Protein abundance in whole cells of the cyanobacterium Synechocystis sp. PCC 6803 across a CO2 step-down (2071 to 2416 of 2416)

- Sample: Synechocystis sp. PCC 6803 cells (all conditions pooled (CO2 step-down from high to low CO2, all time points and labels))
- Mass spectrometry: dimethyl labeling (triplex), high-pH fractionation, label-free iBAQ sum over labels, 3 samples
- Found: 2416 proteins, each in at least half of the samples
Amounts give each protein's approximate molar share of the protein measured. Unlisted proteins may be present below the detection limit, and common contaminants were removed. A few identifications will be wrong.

2071. ggtB (Osmoprotective compounds-binding protein GgtB) — 4.4 ppm
2072. slr0300 (Slr0300 protein) — 4.4 ppm
2073. slr1515 (putative membrane protein required for bicarbonate uptake) — 4.4 ppm
2074. sll0544 (DNA polymerase III subunit delta) — 4.3 ppm
2075. sll0737 (Sll0737 protein) — 4.3 ppm
2076. parC (DNA topoisomerase 4 subunit A) — 4.3 ppm
2077. sll0175 (Putative ORF1) — 4.3 ppm
2078. slr0211 (Slr0211 protein) — 4.2 ppm
2079. pxcA (Proton extrusion protein PxcA) — 4.2 ppm
2080. sll1229 (two-component hybrid sensor and regulator) — 4.2 ppm
2081. slr6050 (site-specific DNA-methyltransferase (adenine-specific)) — 4.2 ppm
2082. slr1083 (Slr1083 protein) — 4.2 ppm, detected in 2 of 3
2083. slr0960 (unknown protein) — 4.2 ppm
2084. cry (Cryptochrome DASH) — 4.2 ppm
2085. sll0877 (Sll0877 protein) — 4.2 ppm
2086. sll1359 (unknown protein) — 4.2 ppm
2087. slr1149 (ATP-binding protein of ABC transporter) — 4.2 ppm
2088. sll1344 (unknown protein) — 4.2 ppm
2089. slr2080 (Slr2080 protein) — 4.2 ppm
2090. slr2013 (Slr2013 protein) — 4.1 ppm
2091. slr8023 (probable esterase) — 4.1 ppm
2092. ssr2755 (hypothetical protein) — 4.1 ppm, detected in 2 of 3
2093. slr0904 (competence protein ComM homolog) — 4.1 ppm
2094. ispD (2-C-methyl-D-erythritol 4-phosphate cytidylyltransferase) — 4.1 ppm
2095. sll0736 (Sll0736 protein) — 4 ppm
2096. slr0387 (cysteine desulfurase NifS) — 4 ppm
2097. nth (Endonuclease III) — 4 ppm
2098. slr0656 (Slr0656 protein) — 3.9 ppm
2099. pma1 (Cation-transporting ATPase pma1) — 3.9 ppm
2100. slr0386 (unknown protein) — 3.9 ppm
2101. slr0254 (Slr0254 protein) — 3.9 ppm
2102. slr1145 (Monocomponent sodium-dependent glutamate permease GltS) — 3.9 ppm
2103. sll0142 (probable cation efflux system protein) — 3.8 ppm
2104. slr1492 (iron(III) dicitrate transport system substrate-binding protein) — 3.8 ppm
2105. sll0507 (probable cation transporter) — 3.8 ppm
2106. slr0199 (Putative glutamine amidotransferase slr0199) — 3.8 ppm, detected in 2 of 3
2107. sll1906 (44.5 kD bacteriochlorophyll synthase subunit) — 3.8 ppm
2108. slr0317 (Slr0317 protein) — 3.8 ppm
2109. slr2100 (two-component response regulator) — 3.8 ppm
2110. cyp120 (Putative cytochrome P450 120) — 3.7 ppm
2111. slr6095 (type I restriction-modification system, M subunit (fragment)) — 3.7 ppm
2112. slr0320 (Slr0320 protein) — 3.7 ppm
2113. slr1428 (Slr1428 protein) — 3.7 ppm
2114. slr1638 (Slr1638 protein) — 3.7 ppm
2115. sll0237 (unknown protein) — 3.7 ppm
2116. slr1584 (two-component transcription regulator OmpR subfamily) — 3.7 ppm
2117. tgt (Queuine tRNA-ribosyltransferase) — 3.7 ppm
2118. slr1888 (4-hydroxybutyrate coenzyme A transferase.) — 3.7 ppm
2119. spkD (Serine/threonine-protein kinase D) — 3.7 ppm
2120. chlB (Light-independent protochlorophyllide reductase subunit B) — 3.6 ppm
2121. sll1017 (Putative ammonium transporter sll1017) — 3.6 ppm, detected in 2 of 3
2122. rnc1 (Ribonuclease 3 1) — 3.6 ppm
2123. sll1060 (UPF0182 protein sll1060) — 3.6 ppm
2124. sll1386 (Sll1386 protein) — 3.6 ppm
2125. dnaB (Replicative DNA helicase DnaB) — 3.6 ppm
2126. slr1692 (Slr1692 protein) — 3.5 ppm
2127. slr1778 (unknown protein) — 3.5 ppm
2128. slr1789 (unknown protein) — 3.5 ppm
2129. sll1396 (unknown protein) — 3.5 ppm, detected in 2 of 3
2130. aat (Leucyl/phenylalanyl-tRNA--protein transferase) — 3.4 ppm
2131. sll0295 (Sll0295 protein) — 3.4 ppm
2132. sll1377 (Beta-monoglucosyldiacylglycerol synthase) — 3.4 ppm
2133. slr0522 (unknown protein) — 3.4 ppm
2134. sll1228 (two-component hybrid sensor and regulator) — 3.4 ppm
2135. sll0160 (Sll0160 protein) — 3.4 ppm, detected in 2 of 3
2136. slr1917 (Slr1917 protein) — 3.4 ppm
2137. slr2120 (Glucosyl-3-phosphoglycerate synthase) — 3.4 ppm
2138. slr0643 (Slr0643 protein) — 3.3 ppm
2139. sll1704 (probable short chain dehydrogenase) — 3.3 ppm
2140. sll1696 (Sll1696 protein) — 3.3 ppm, detected in 2 of 3
2141. slr0019 (unknown protein) — 3.3 ppm
2142. sll1715 (23S rRNA-specific endonuclease VapC20) — 3.3 ppm
2143. slr1413 (Slr1413 protein) — 3.3 ppm
2144. sll5035 (transcriptional regulatory protein ArsR family) — 3.2 ppm
2145. sll0263 (unknown protein) — 3.2 ppm
2146. slr1670 (unknown protein) — 3.2 ppm
2147. slr0727 (unknown protein) — 3.2 ppm
2148. slr2119 (unknown protein) — 3.2 ppm, detected in 2 of 3
2149. slr5018 (Slr5018 protein) — 3.1 ppm
2150. sll0498 (Sll0498 protein) — 3.1 ppm, detected in 2 of 3
2151. sll1624 (two-component response regulator) — 3.1 ppm
2152. folP (Dihydropteroate synthase) — 3.1 ppm
2153. slr0060 (unknown protein) — 3.1 ppm
2154. sll1086 (unknown protein) — 3.1 ppm
2155. glmM (Phosphoglucosamine mutase) — 3.1 ppm
2156. sll1087 (similar to sodium/glucose cotransporter) — 3.1 ppm
2157. slr0969 (precorrin methylase) — 3.1 ppm
2158. sll0611 (Sll0611 protein) — 3 ppm, detected in 2 of 3
2159. sll0385 (Putative ABC transporter ATP-binding protein sll0385) — 3 ppm, detected in 2 of 3
2160. slr1885 (bis(5'-nucleosyl)-tetraphosphatase (symmetrical)) — 3 ppm
2161. slr5054 (probable glycosyltransferase) — 3 ppm
2162. slr0091 (aldehyde dehydrogenase) — 3 ppm
2163. sll1354 (single-strand-DNA-specific exonuclease RecJ) — 3 ppm
2164. slr1287 (Slr1287 protein) — 3 ppm
2165. slr2003 (Slr2003 protein) — 2.9 ppm, detected in 2 of 3
2166. slr5058 (Slr5058 protein) — 2.9 ppm
2167. chlN (Light-independent protochlorophyllide reductase subunit N) — 2.9 ppm, detected in 2 of 3
2168. sll1353 (two-component sensor histidine kinase) — 2.9 ppm
2169. slr6102 (type I restriction-modification system, R subunit) — 2.8 ppm
2170. slr0327 (iron(III) ABC transporter, permease protein) — 2.8 ppm
2171. slr1920 (unknown protein) — 2.8 ppm
2172. sll0146 (Integral membrane protein of the ABC-type, Nat permease for neutral amino acids) — 2.8 ppm, detected in 2 of 3
2173. slr2042 (Uncharacterized protein slr2042) — 2.8 ppm
2174. slr2009 (NADH dehydrogenase subunit 4) — 2.8 ppm, detected in 2 of 3
2175. slr6110 (putative signalling protein) — 2.8 ppm
2176. sll1076 (cation-transporting ATPase PacL) — 2.8 ppm
2177. sll0154 (Putative gluconeogenesis factor) — 2.8 ppm
2178. slr6041 (two-component sensor histidine kinase) — 2.8 ppm
2179. sll1939 (unknown protein) — 2.7 ppm
2180. slr1913 (Slr1913 protein) — 2.7 ppm
2181. sll5067 (Sll5067 protein) — 2.7 ppm
2182. sll5043 (probable glycosyltransferase) — 2.7 ppm, detected in 2 of 3
2183. sll1869 (probable dioxygenase, Rieske iron-sulfur component) — 2.7 ppm
2184. sll1350 (Sll1350 protein) — 2.7 ppm
2185. slr0479 (Slr0479 protein) — 2.7 ppm
2186. sll8012 (unknown protein) — 2.6 ppm
2187. sll1318 (Sll1318 protein) — 2.6 ppm
2188. miaB (tRNA-2-methylthio-N(6)-dimethylallyladenosine synthase) — 2.6 ppm
2189. sll1833 (penicillin-binding protein) — 2.6 ppm
2190. uvrA (UvrABC system protein A) — 2.6 ppm
2191. slr0682 (Histidinol dehydrogenase homolog) — 2.5 ppm
2192. sll1429 (unknown protein) — 2.5 ppm
2193. sll1672 (two-component hybrid sensor and regulator) — 2.5 ppm
2194. sll8027 (Sll8027 protein) — 2.5 ppm
2195. cikA (Circadian input-output histidine kinase CikA) — 2.5 ppm
2196. slr1052 (Slr1052 protein) — 2.5 ppm
2197. sll1882 (unknown protein) — 2.5 ppm
2198. slr0864 (ATP-binding protein of ABC transporter) — 2.5 ppm
2199. slr1396 (unknown protein) — 2.4 ppm, detected in 2 of 3
2200. slr0509 (Alkaline phosphatase like protein) — 2.4 ppm, detected in 2 of 3
2201. cysA (Sulfate/thiosulfate import ATP-binding protein CysA) — 2.4 ppm
2202. slr0880 (similar to fibronectin binding protein) — 2.4 ppm
2203. sll0644 (probable esterase) — 2.4 ppm
2204. sll2008 (processing protease) — 2.4 ppm
2205. sll0243 (unknown protein) — 2.4 ppm
2206. nrtD (Nitrate import ATP-binding protein NrtD) — 2.3 ppm
2207. ssl2559 (ferredoxin) — 2.3 ppm
2208. slr1079 (unknown protein) — 2.3 ppm
2209. slr0407 (Slr0407 protein) — 2.3 ppm, detected in 2 of 3
2210. slr1162 (unknown protein) — 2.3 ppm
2211. slr6016 (unknown protein) — 2.3 ppm
2212. slr1298 (Uncharacterized protein slr1298) — 2.3 ppm
2213. kdpB (Potassium-transporting ATPase ATP-binding subunit) — 2.3 ppm
2214. sppA (Protease 4) — 2.2 ppm, detected in 2 of 3
2215. trpE2 (Anthranilate synthase component I-like protein) — 2.2 ppm
2216. sll1921 (Sll1921 protein) — 2.2 ppm
2217. slr0593 (cAMP binding membrane protein) — 2.2 ppm
2218. sll0943 (unknown protein) — 2.2 ppm
2219. slr1998 (Slr1998 protein) — 2.2 ppm
2220. sll7077 (Sll7077 protein) — 2.2 ppm
2221. sll1601 (Sll1601 protein) — 2.2 ppm
2222. slr0299 (Slr0299 protein) — 2.1 ppm
2223. sll1167 (unknown protein) — 2.1 ppm
2224. sll1061 (unknown protein) — 2.1 ppm
2225. slr1991 (adenylate cyclase) — 2.1 ppm
2226. slr6015 (unknown protein) — 2.1 ppm, detected in 2 of 3
2227. sll0306 (RNA polymerase group 2 sigma factor) — 2.1 ppm
2228. slr1946 (Slr1946 protein) — 2 ppm
2229. sll0189 (UPF0102 protein sll0189) — 2 ppm
2230. slr1906 (Slr1906 protein) — 2 ppm
2231. recN (DNA repair protein RecN) — 2 ppm
2232. sll0449 (unknown protein) — 2 ppm
2233. slr0388 (Slr0388 protein) — 2 ppm
2234. sll0545 (Sll0545 protein) — 2 ppm, detected in 2 of 3
2235. sll1632 (Sll1632 protein) — 2 ppm
2236. slr1028 (unknown protein) — 2 ppm
2237. slr0883 (hypothetical protein) — 1.9 ppm
2238. slr1202 (permease protein of sugar ABC transporter) — 1.9 ppm, detected in 2 of 3
2239. slr0323 (putative alpha-mannosidase) — 1.9 ppm
2240. slr1305 (two-component response regulator) — 1.9 ppm
2241. coaBC (Coenzyme A biosynthesis bifunctional protein CoaBC) — 1.9 ppm
2242. slr0358 (unknown protein) — 1.9 ppm
2243. sll0914 (unknown protein) — 1.9 ppm
2244. slr1664 (Slr1664 protein) — 1.9 ppm
2245. sll1365 (unknown protein) — 1.9 ppm
2246. sll0729 (probable DNA methyltransferase) — 1.9 ppm
2247. slr0143 (Uncharacterized WD repeat-containing protein slr0143) — 1.9 ppm
2248. sll0803 (Sll0803 protein) — 1.9 ppm, detected in 2 of 3
2249. sll1549 (salt-enhanced periplasmic protein) — 1.9 ppm
2250. smc (Chromosome partition protein Smc) — 1.9 ppm
2251. slr6014 (unknown protein) — 1.9 ppm, detected in 2 of 3
2252. ureD (Urease accessory protein UreD) — 1.9 ppm
2253. slr1464 (UPF0026 protein slr1464) — 1.8 ppm
2254. slr1508 (probable glycosyltransferase) — 1.8 ppm
2255. sll1683 (lysine decarboxylase) — 1.8 ppm
2256. sll0384 (unknown protein) — 1.8 ppm
2257. htrA (Putative serine protease HtrA) — 1.8 ppm, detected in 2 of 3
2258. sll1251 (Sll1251 protein) — 1.8 ppm
2259. slr1983 (two-component hybrid sensor and regulator) — 1.8 ppm
2260. slr2031 (putative PP2C-type protein phosphatase, gene required to recover from the nitrogen or sulfate starvation induced stationary phase) — 1.8 ppm
2261. sll1969 (Sll1969 protein) — 1.8 ppm, detected in 2 of 3
2262. sll0501 (Uncharacterized glycosyltransferase sll0501) — 1.8 ppm
2263. cofH (5-amino-6-(D-ribitylamino)uracil--L-tyrosine 4-hydroxyphenyl transferase) — 1.8 ppm
2264. sll1516 (Sll1516 protein) — 1.7 ppm
2265. slr1546 (Slr1546 protein) — 1.7 ppm
2266. sll1253 (A-adding tRNA nucleotidyltransferase) — 1.7 ppm
2267. sll0026 (NADH dehydrogenase subunit 5 (involved in constitutive, low affinity CO2 uptake)) — 1.7 ppm
2268. sll1634 (Sll1634 protein) — 1.7 ppm
2269. slr1420 (probable sugar kinase) — 1.7 ppm
2270. slr0889 (Uncharacterized protein slr0889) — 1.7 ppm
2271. slr1107 (unknown protein) — 1.7 ppm
2272. bioF (Putative 8-amino-7-oxononanoate synthase) — 1.7 ppm
2273. slr0728 (Slr0728 protein) — 1.6 ppm, detected in 2 of 3
2274. sll1946 (Sll1946 protein) — 1.6 ppm, detected in 2 of 3
2275. sll0294 (Sll0294 protein) — 1.6 ppm
2276. sll0085 (unknown protein) — 1.6 ppm
2277. sll8049 (type I site-specific deoxyribonuclease chain R) — 1.6 ppm
2278. sll7028 (Sll7028 protein) — 1.6 ppm
2279. sll1544 (two-component response regulator NarL subfamily) — 1.6 ppm
2280. slr1805 (two-component sensor histidine kinase) — 1.6 ppm, detected in 2 of 3
2281. sll1124 (two-component sensor histidine kinase, phytochrome-like protein) — 1.6 ppm
2282. sll2012 (group2 RNA polymerase sigma factor SigD) — 1.6 ppm
2283. ghaB (Guanidine hydrolase-activating protein B) — 1.6 ppm
2284. slr0724 (HtaR suppressor protein homolog) — 1.5 ppm, detected in 2 of 3
2285. slr1760 (two-component response regulator) — 1.5 ppm
2286. slr6013 (unknown protein) — 1.5 ppm, detected in 2 of 3
2287. cimA ((R)-citramalate synthase) — 1.5 ppm
2288. cph1 (Phytochrome-like protein Cph1) — 1.5 ppm
2289. pstB2 (Phosphate import ATP-binding protein PstB 2) — 1.5 ppm, detected in 2 of 3
2290. slr1544 (unknown protein) — 1.5 ppm
2291. slr6057 (Slr6057 protein) — 1.5 ppm, detected in 2 of 3
2292. sll0832 (Sll0832 protein) — 1.5 ppm
2293. rsmI (Ribosomal RNA small subunit methyltransferase I) — 1.5 ppm, detected in 2 of 3
2294. spkE (Serine/threonine-protein kinase-like protein E) — 1.5 ppm, detected in 2 of 3
2295. sll1905 (two-component hybrid sensor and regulator) — 1.5 ppm
2296. slr0829 (unknown protein) — 1.5 ppm
2297. sll5050 (probable glycosyltransferase) — 1.5 ppm
2298. sll1477 (Sll1477 protein) — 1.4 ppm
2299. slr1384 (Slr1384 protein) — 1.4 ppm
2300. slr1243 (unknown protein) — 1.4 ppm
2301. sll1527 (unknown protein) — 1.4 ppm
2302. sll0321 (unknown protein) — 1.4 ppm
2303. ziaA (Zinc-transporting ATPase) — 1.4 ppm
2304. sll0766 (UPF0758 protein sll0766) — 1.4 ppm, detected in 2 of 3
2305. sll1995 (Sll1995 protein) — 1.4 ppm
2306. sll0671 (probable cation transporter) — 1.4 ppm, detected in 2 of 3
2307. truB (tRNA pseudouridine synthase B) — 1.3 ppm
2308. ctaD (Cytochrome c oxidase subunit 1) — 1.3 ppm
2309. slr1509 (membrane subunit of a Ktr-like ion transport system) — 1.3 ppm
2310. sll0240 (ABC transporter ATP-binding protein) — 1.3 ppm
2311. rlpA (Probable endolytic peptidoglycan transglycosylase RlpA) — 1.3 ppm
2312. ruvB (Holliday junction branch migration complex subunit RuvB) — 1.3 ppm
2313. pstB3 (Phosphate import ATP-binding protein PstB 3) — 1.3 ppm, detected in 2 of 3
2314. sll0704 (cysteine desulfurase) — 1.2 ppm
2315. slr0786 (Methionine aminopeptidase B) — 1.2 ppm
2316. recG (ATP-dependent DNA helicase RecG) — 1.2 ppm
2317. tsaD (tRNA N6-adenosine threonylcarbamoyltransferase) — 1.2 ppm, detected in 2 of 3
2318. slr1708 (probable peptidase) — 1.2 ppm, detected in 2 of 3
2319. slr1879 (precorrin-2 methyltransferase) — 1.2 ppm
2320. sll1330 (two-component system response regulator OmpR subfamily) — 1.2 ppm
2321. sll1392 (transcriptional regulator) — 1.2 ppm, detected in 2 of 3
2322. chlL (Light-independent protochlorophyllide reductase iron-sulfur ATP-binding protein) — 1.2 ppm, detected in 2 of 3
2323. slr0104 (Uncharacterized protein slr0104) — 1.2 ppm
2324. slr1677 (Slr1677 protein) — 1.2 ppm
2325. slr0950 (hemolysin-like protein) — 1.2 ppm
2326. sll1968 (photomixotrophic growth related protein, PmgA) — 1.2 ppm
2327. slr6096 (type I restriction-modification system, M subunit (fragment)) — 1.2 ppm, detected in 2 of 3
2328. sll0267 (unknown protein) — 1.2 ppm
2329. slr1415 (Slr1415 protein) — 1.1 ppm
2330. sll1360 (DNA polymerase III subunit gamma/tau) — 1.1 ppm
2331. sll7063 (unknown protein) — 1.1 ppm, detected in 2 of 3
2332. slr0418 (putative transcripton factor DevT homolog) — 1.1 ppm
2333. slr1978 (Slr1978 protein) — 1.1 ppm
2334. sll1482 (ABC transporter permease protein) — 1.1 ppm
2335. slr0109 (unknown protein) — 1.1 ppm
2336. slr5056 (probable glycosyltransferase) — 1.1 ppm
2337. slr1575 (probable potassium efflux system) — 1.1 ppm
2338. slr2098 (two-component hybrid sensor and regulator) — 1.1 ppm
2339. slr0152 (serine/threonine protein kinase) — 1.1 ppm
2340. sll0556 (Na+/H+ antiporter) — 1.1 ppm
2341. sll0428 (unknown protein) — 1 ppm, detected in 2 of 3
2342. sll0804 (Sll0804 protein) — 1 ppm
2343. slr6040 (two-component response regulator) — 1 ppm, detected in 2 of 3
2344. slr1324 (two-component hybrid sensor and regulator) — 0.99 ppm
2345. slr1566 (Slr1566 protein) — 0.99 ppm
2346. slr1478 (Slr1478 protein) — 0.97 ppm
2347. sll0586 (Sll0586 protein) — 0.95 ppm, detected in 2 of 3
2348. slr1950 (copper-transporting P-type ATPase CtaA) — 0.95 ppm
2349. slr1300 (Uncharacterized protein slr1300) — 0.95 ppm
2350. sll1496 (mannose-1-phosphate guanyltransferase) — 0.94 ppm
2351. kaiC2 (Circadian clock protein KaiC2) — 0.93 ppm
2352. sll1797 (hypothetical protein YCF21) — 0.92 ppm
2353. slr1462 (Slr1462 protein) — 0.91 ppm
2354. slr6107 (Slr6107 protein) — 0.9 ppm
2355. sll0646 (guanylyl cyclase) — 0.9 ppm
2356. sll0980 (unknown protein) — 0.89 ppm
2357. slr0697 (5-oxoprolinase homolog) — 0.87 ppm, detected in 2 of 3
2358. slr1343 (Slr1343 protein) — 0.85 ppm, detected in 2 of 3
2359. sll0721 (unknown protein) — 0.85 ppm, detected in 2 of 3
2360. sll0555 (Methionine aminopeptidase C) — 0.83 ppm
2361. sll0424 (Sll0424 protein) — 0.83 ppm
2362. slr5023 (Slr5023 protein) — 0.81 ppm, detected in 2 of 3
2363. slr1048 (hypothetical protein) — 0.81 ppm
2364. sll0252 (unknown protein) — 0.81 ppm
2365. slr1047 (hypothetical protein) — 0.8 ppm
2366. slr1552 (unknown protein) — 0.79 ppm
2367. sll1890 (cobalt-chelatase subunit CobN-like protein) — 0.79 ppm
2368. sll0485 (two-component response regulator NarL subfamily) — 0.78 ppm, detected in 2 of 3
2369. slr0446 (DNA polymerase III delta subunit) — 0.78 ppm
2370. sll0328 (unknown protein) — 0.74 ppm, detected in 2 of 3
2371. slr1710 (penicillin-binding protein) — 0.73 ppm
2372. recF (DNA replication and repair protein RecF) — 0.73 ppm
2373. sll1121 (DNA 3'-5' helicase) — 0.72 ppm, detected in 2 of 3
2374. rsgA (Small ribosomal subunit biogenesis GTPase RsgA) — 0.72 ppm, detected in 2 of 3
2375. slr1187 (unknown protein) — 0.72 ppm, detected in 2 of 3
2376. slr0108 (unknown protein) — 0.72 ppm
2377. slr5124 (Slr5124 protein) — 0.71 ppm, detected in 2 of 3
2378. slr1943 (Uncharacterized glycosyltransferase slr1943) — 0.69 ppm
2379. slr0640 (two-component sensor histidine kinase) — 0.68 ppm
2380. slr1608 (Uncharacterized protein slr1608) — 0.68 ppm
2381. ssl3177 (Uncharacterized protein ssl3177) — 0.65 ppm, detected in 2 of 3
2382. slr6043 (probable cation efflux system protein, czcA homolog) — 0.64 ppm
2383. slr1306 (Slr1306 protein) — 0.63 ppm, detected in 2 of 3
2384. sll1582 (unknown protein) — 0.63 ppm, detected in 2 of 3
2385. slr1529 (nitrogen assimilation regulatory protein) — 0.62 ppm
2386. sll0242 (unknown protein) — 0.59 ppm
2387. sll5052 (similar to exopolysaccharide export protein) — 0.55 ppm, detected in 2 of 3
2388. sll0178 (Sll0178 protein) — 0.55 ppm
2389. slr1849 (probable mercuric reductase) — 0.55 ppm, detected in 2 of 3
2390. slr0222 (two-component hybrid sensor and regulator) — 0.55 ppm
2391. sll0496 (Sll0496 protein) — 0.52 ppm, detected in 2 of 3
2392. slr1400 (two-component hybrid sensor and regulator) — 0.5 ppm
2393. sll1858 (unknown protein) — 0.48 ppm
2394. slr1213 (two-component response regulator AraC subfamily) — 0.48 ppm, detected in 2 of 3
2395. recQ (ATP-dependent DNA helicase RecQ) — 0.47 ppm
2396. slr0197 (competence protein) — 0.47 ppm, detected in 2 of 3
2397. slr1959 (unknown protein) — 0.46 ppm
2398. sll1409 (ferrichrome-iron receptor) — 0.43 ppm, detected in 2 of 3
2399. slr0817 (salicylate biosynthesis isochorismate synthase) — 0.41 ppm, detected in 2 of 3
2400. slr0573 (unknown protein) — 0.39 ppm, detected in 2 of 3
2401. sll0779 (unknown protein) — 0.38 ppm, detected in 2 of 3
2402. slr6047 (Slr6047 protein) — 0.36 ppm
2403. slr1564 (group 3 RNA polymerase sigma factor) — 0.35 ppm, detected in 2 of 3
2404. menD (2-succinyl-5-enolpyruvyl-6-hydroxy-3-cyclohexene-1-carboxylate synthase) — 0.33 ppm, detected in 2 of 3
2405. slr0210 (two-component sensor histidine kinase) — 0.32 ppm, detected in 2 of 3
2406. sll0448 (unknown protein) — 0.31 ppm, detected in 2 of 3
2407. sll5060 (two-component hybrid sensor & regulator) — 0.29 ppm
2408. slr0408 (unknown protein) — 0.29 ppm
2409. sll0825 (CC-adding tRNA nucleotidyltransferase) — 0.27 ppm, detected in 2 of 3
2410. slr0801 (Slr0801 protein) — 0.24 ppm
2411. hik2 (Sensor histidine kinase Hik2) — 0.22 ppm, detected in 2 of 3
2412. pta (Phosphate acetyltransferase) — 0.22 ppm, detected in 2 of 3
2413. slr1759 (two-component hybrid sensor and regulator) — 0.18 ppm
2414. slr6097 (type I site-specific deoxyribonuclease) — 0.16 ppm, detected in 2 of 3
2415. slr0337 (Slr0337 protein) — 0.13 ppm, detected in 2 of 3
2416. slr1490 (ferrichrome-iron receptor) — 0.074 ppm, detected in 2 of 3